Rattus norvegicus Sipa1, Signal-induced proliferation-associated protein 1

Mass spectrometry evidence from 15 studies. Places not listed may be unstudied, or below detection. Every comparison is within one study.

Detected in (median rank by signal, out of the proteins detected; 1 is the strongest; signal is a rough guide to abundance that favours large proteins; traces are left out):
glomerulus: #1400 of 6200 (1 study)
lung: #1900 of 7600 (2 studies, 1400 to 2400)
NR8383 cells: #1900 of 6000 (1 study)
kidney tubules: #2400 of 5900 (1 study)
thymus: #2200 of 3800 (1 study)
skeletal muscle: #2100 of 3400 (1 study)
INS-1E cells: #4300 of 10000 (1 study)
heart: #3700 of 6500 (2 studies, 3600 to 3700)
kidney: #4100 of 7300 (3 studies, 2700 to 4700)
primitive heart tube: #4900 of 7100 (1 study)

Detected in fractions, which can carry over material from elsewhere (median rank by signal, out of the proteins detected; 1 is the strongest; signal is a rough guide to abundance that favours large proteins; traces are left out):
INS-1E cells, nucleus: #2100 of 9300 (1 study)

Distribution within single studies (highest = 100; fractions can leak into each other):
lung 100, skeletal muscle 57, kidney 38, testis 17
fractions of INS-1E cells: nucleus 100, cytoplasm 39, whole 29, membranes 16

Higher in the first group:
hippocampus of 8.5-month-old male rats; NHE6 knockout vs wild type: 1.4x (n=7)
neonatal rat ventricular myocytes in culture; Tbx18 transduction vs GFP transduction: 1.7x (n=5)

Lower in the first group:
rat INS-1E insulinoma cells; thapsigargin 200 nM (24 h) vs untreated: 1.4x (n=2)

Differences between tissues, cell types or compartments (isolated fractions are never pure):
Rattus norvegicus INS-1E cells; membrane fraction vs total lysate: 2.1x lower (n=3)
Rattus norvegicus INS-1E cells; nucleus vs total lysate: 3.3x higher (n=3)
Rattus norvegicus; lung vs kidney: 2.5x higher (n=4)
Rattus norvegicus; leg muscle vs kidney: 1.7x higher (n=4)
Rattus norvegicus; testis vs kidney: 2.2x lower (n=4)

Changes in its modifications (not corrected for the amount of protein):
S65 phosphorylation (E9PSX8): differentiated rat L6 myotubes; aripiprazole vs untreated: 2x lower (n=4)
S837 phosphorylation (E9PSX8): rat cardiac cells in an in vitro model of myocardial hypertrophy and fibrosis; myocardial hypertrophy and fibrosis model vs control: 1.8x higher (n=3)
S906 and/or S910 phosphorylation (E9PSX8): differentiated rat L6 myotubes; hyperosmotic stress vs untreated: 1.7x higher (n=3)